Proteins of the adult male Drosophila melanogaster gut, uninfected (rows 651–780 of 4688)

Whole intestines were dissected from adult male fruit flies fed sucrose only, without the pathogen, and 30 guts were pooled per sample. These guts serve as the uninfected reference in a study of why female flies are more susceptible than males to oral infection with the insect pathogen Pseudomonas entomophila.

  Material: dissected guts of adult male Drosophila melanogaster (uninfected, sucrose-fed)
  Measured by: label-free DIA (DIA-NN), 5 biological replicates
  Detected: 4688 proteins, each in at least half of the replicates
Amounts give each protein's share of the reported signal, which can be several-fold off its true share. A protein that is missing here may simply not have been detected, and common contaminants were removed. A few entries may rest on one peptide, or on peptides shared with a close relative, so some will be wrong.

Gene name	Protein id	Name	Share (ppm)
Sec63	Q9VS57	RE14391p	250
deltaCOP	Q9W555	Coatomer subunit delta	240
eIF3b	Q0E940	Eukaryotic translation initiation factor 3 subunit B	240
Galphao/Galphai/Galphas	P16378	G protein alpha o subunit	240
RhoL	Q24192	Ras-like GTP-binding protein RhoL	240
Tps1	Q9Y119	BcDNA.GH08860	240
Glt	P33438	Glutactin	240
Inx2	Q9V427	Innexin inx2	240
Acat1	Q9W3N9	Acetyl-CoA acetyltransferase 1, isoform A	240
Dmel\CG6028	Q95SI7	GH23390p	240
CG15018	Q6NLM7	LP22879p	240
Pdhb	Q7K5K3	Pyruvate dehydrogenase E1 component subunit beta, mitochondrial	240
Jon99Cii/Jon99Ciii	C0HKF7	Serine protease 1	240
Cndp2	Q8MT58	Carnosine dipeptidase 2, isoform A	240
Nt5b	Q9VWV5	5' nucleotidase B, isoform G	240
mys	P11584	Integrin beta-PS	240
Spn38F	Q9VII7	Serpin 38F, isoform A	240
Arp1	P45889	Actin-related protein 1	240
Srp68	Q9VSS2	Signal recognition particle subunit SRP68	240
wdp	Q9W266	Protein windpipe	240
Bet1	Q9VVX6	Blocked early in transport 1, isoform A	240
Tsp29Fa	Q9VLH1	Tetraspanin	240
Acbp3	Q9VS22	Acyl-CoA binding protein 3, isoform A	240
TppII	Q9V6K1	Tripeptidyl-peptidase 2	240
Acbp2	P42281	Acyl-CoA-binding protein homolog	240
Neurochondrin	Q9VI25	Neurochondrin homolog	240
GstD4	Q9VG96	Glutathione S-transferase D4	240
Sec13	Q9V3J4	Protein SEC13 homolog	240
Msp300	M9MRD1	Muscle-specific protein 300 kDa	240
Dmel\CG10912	Q7K1H9	GH07575p	240
CaMKII	Q00168	Calcium/calmodulin-dependent protein kinase type II alpha chain	240
Ent2	Q9VMB6	Equilibrative nucleoside transporter 2, isoform A	240
Scsalpha1	Q94522	Succinate--CoA ligase [ADP/GDP-forming] subunit alpha, mitochondrial	230
CG45076	C0HK92	Uncharacterized protein CG45076	230
CAH1	Q9V396	Carbonic anhydrase	230
bai	Q8SXY6	Transmembrane emp24 domain-containing protein bai	230
Adi1	Q6AWN0	Acireductone dioxygenase	230
Ssb-c31a	Q9VLR5	RNA polymerase II transcriptional coactivator	230
mbf1	M9PFR6	Multiprotein bridging factor 1, isoform E	230
scb	O44386	Integrin alpha-PS3	230
Vinc	O46037	Vinculin	230
Dmel\CG18493	Q9VDX6	Serine protease K12H4.7	230
RpL40	P18101	Ubiquitin-ribosomal protein eL40 fusion protein	230
COX7A	Q9VHS2	Cytochrome c oxidase subunit 7A, mitochondrial	230
Pld3	Q9VIF2	GM01519p	230
Dmel\CG15211	Q9VZ71	RE01453p	230
Rpi	Q8MLS2	Ribose-5-phosphate isomerase	230
Fdx1	P37193	Adrenodoxin-like protein 1, mitochondrial	230
Mdr49	Q00449	Multidrug resistance protein homolog 49	230
UGP	Q9VSW1	UTP--glucose-1-phosphate uridylyltransferase	230
mtSSB	P54622	Single-stranded DNA-binding protein, mitochondrial	230
ND-B14.7	Q7JYH3	NADH dehydrogenase [ubiquinone] 1 alpha subcomplex subunit 11	230
CG32795	Q9U1M2	Transmembrane protein 120 homolog	230
GstT4	Q8MRM0	GH16740p	230
zormin	M9PBJ1	Zormin, isoform J	230
Dmel\CG10562	Q961Q8	GH10454p	230
bgm	Q9V3S9	Very long-chain-fatty-acid--CoA ligase bubblegum	230
Dmel\CG2004	Q9W3C3	LD10016p	230
CG9132	Q9VXB0	NECAP-like protein CG9132	230
Dmel\CG8468	Q7K1L4	SD10469p	230
TFAM	Q86BR8	Mitochondrial transcription factor A, isoform B	230
CCT2	Q9W392	T-complex protein 1 subunit beta	230
fbp	A0A0U1RVK6	Fructose-bisphosphatase	230
Rpn3	P25161	Probable 26S proteasome non-ATPase regulatory subunit 3	230
eca	Q9I7K5	Transmembrane emp24 domain-containing protein eca	220
Bace	Q9VLK3	Beta-site APP-cleaving enzyme, isoform A	220
Dmel\CG3841	Q9VLA4	Carboxylic ester hydrolase	220
Rap1	P08645	Ras-related protein Rap1	220
Prosbeta4	Q9VJJ0	Proteasome subunit beta	220
g	P54362	AP-3 complex subunit delta	220
Dmel\CG1440	X2JEJ0	Bleomycin hydrolase	220
Trap1	A1Z6L9	Heat shock protein 75 kDa, mitochondrial	220
Dmel\CG6118	A8JR16	Uncharacterized protein, isoform C	220
Dmel\CG1902	Q7K1M4	SD04017p	220
ps	A0A0B4KGY6	RNA-binding protein Pasilla	220
eIF3d1	Q9VCK0	Eukaryotic translation initiation factor 3 subunit D-1	220
SerRS	Q9VQL1	Serine--tRNA ligase	220
Dmel\CG14615	Q9VR51	RE68036p	220
fau	C0HK95	Protein anoxia up-regulated	220
Zasp52	A1ZA47	PDZ and LIM domain protein Zasp	220
ND-18	Q9VWI0	NADH dehydrogenase [ubiquinone] iron-sulfur protein 4, mitochondrial	220
Dmel\CG5554	A0A0B4LHC9	Thioredoxin-related transmembrane protein 1	220
Pex16	Q9VPB9	Peroxisomal membrane protein PEX16	220
Gar1	Q7KVQ0	H/ACA ribonucleoprotein complex subunit 1	220
Spase25	Q9VYY2	Signal peptidase complex subunit 2	220
alpha-Est5	A0A0B4K6V8	Alpha-Esterase-5, isoform B	220
mRpS18A	Q9VHQ0	Large ribosomal subunit protein mL66	220
Nipsnap	Q9VXK0	Protein NipSnap	220
CG18170	A8JNU6	Oxoglutarate dehydrogenase (succinyl-transferring)	220
betaTub97EF	Q8MST5	Tubulin beta chain	210
Dmel\CG7556	Q9VWL4	GH07340p	210
Arc42	Q9VDT1	Short-chain specific acyl-CoA dehydrogenase, mitochondrial	210
pnut	P40797	Protein peanut	210
mod	P13469	DNA-binding protein modulo	210
LD24471	O77477	LD24471p	210
AcCoAS	Q9VP61	Acetyl-coenzyme A synthetase	210
Bacc	Q9VQF7	Bacchus	210
Rpt4	Q9W414	Regulatory particle triple-A ATPase 4	210
GluProRS	P28668	Bifunctional glutamate/proline--tRNA ligase	210
Idgf6	Q23997	Imaginal disk growth factor 6	210
Dmel\CG3734	Q8SXS7	RE36938p	210
AANATL2	Q9VMG0	Arylalkylamine N-acetyltransferase-like 2	210
Tsp42Ef	Q7K010	Tetraspanin	210
Dmel\CG5023	Q9I7J0	GH21596p	210
eRF3	Q9VK85	Eukaryotic translation release factor 3, isoform A	210
P32	Q7JXC4	CG6459 protein	210
Dmel\CG13510	Q9W221	MIP04282p	210
dSpb1	Q9VXK5	Putative rRNA methyltransferase	210
Acp36DE	Q9V3R1	Accessory gland protein Acp36DE	210
BEST:GH09876	Q9VJ22	GH09876p	210
shrb	Q8T0Q4	Charged multivesicular body protein 4	210
Dmel\CG1371	A1Z843	Nodal modulator 3	210
LanA	Q00174	Laminin subunit alpha	200
Rab5	Q9V3I2	Ras-related protein Rab5	200
Rac1/Rac2	P40792	Ras-related protein Rac1	200
CT16355	Q9VKX6	RE59088p	200
mRpL28	Q9VMX0	Large ribosomal subunit protein bL28m	200
COX5B	Q9VMB9	Cytochrome c oxidase subunit 5B, isoform A	200
ND-42	P91929	NADH dehydrogenase [ubiquinone] 1 alpha subcomplex subunit 10, mitochondrial	200
Kdsr	Q9VBU5	3-dehydrosphinganine reductase	200
eIF1A	Q9VEA1	Eukaryotic translation initiation factor 4C	200
Opa1	A1Z9N0	Dynamin-like 120 kDa protein, mitochondrial	200
Alp6	Q7K3X8	Alkaline phosphatase	200
Stt3B	Q9XZ53	Dolichyl-diphosphooligosaccharide--protein glycotransferase	200
Rab7	O76742	Ras-related protein Rab7	200
CG1733	Q960J9	LD47544p	200
ND-PDSW	Q9VQR2	NADH dehydrogenase [ubiquinone] 1 beta subcomplex subunit 10	200
EG:22E5.5	Q960D4	SD06560p	200
Uba1	Q8T0L3	E1 ubiquitin-activating enzyme	200
CG4928	Q9Y115	UNC93-like protein	200